**Cricetulus griseus peptidylprolyl isomerase (I79_010268)**

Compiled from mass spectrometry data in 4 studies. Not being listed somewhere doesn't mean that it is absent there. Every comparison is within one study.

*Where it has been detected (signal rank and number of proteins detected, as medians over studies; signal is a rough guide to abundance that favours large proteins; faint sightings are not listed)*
CHO-K1 cells — rank 1700 of 4400 (3 studies, 1600 to 1800)
CHO-K1GS cells — rank 3100 of 4700 (1 study)

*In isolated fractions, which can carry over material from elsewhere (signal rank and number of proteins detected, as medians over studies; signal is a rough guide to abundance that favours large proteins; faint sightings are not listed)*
CHO cells, subcellular fractions pooled — rank 1100 of 4600 (1 study)